Title: Mus musculus Nprl2 (GATOR1 complex protein NPRL2)

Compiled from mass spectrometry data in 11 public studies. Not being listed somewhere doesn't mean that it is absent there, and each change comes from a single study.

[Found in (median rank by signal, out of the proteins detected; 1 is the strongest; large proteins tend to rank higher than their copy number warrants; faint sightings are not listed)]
- primary neurons  no. 2700 of 9200 (1 study)
- MIN6 cells  no. 2600 of 8300 (1 study)
- cortical neurons  no. 3200 of 8600 (1 study)
- prefrontal cortex  no. 3600 of 6200 (1 study)
- IMG microglial cells  no. 5100 of 8100 (1 study)
- hippocampus  no. 5000 of 7300 (1 study)
- striatum  no. 5500 of 8800 (1 study)
- embryonic fibroblasts  no. 6000 of 9000 (1 study)
- brain  no. 6300 of 10000 (2 studies, 5200 to 7400)

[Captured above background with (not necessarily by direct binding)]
- LysoTag lysosome IP vs mock IP, VPS35 D620N [anti-HA pull-downs from immortalized mouse embryonic fibroblasts]: quantified only in D620N lysosome IP (n=6)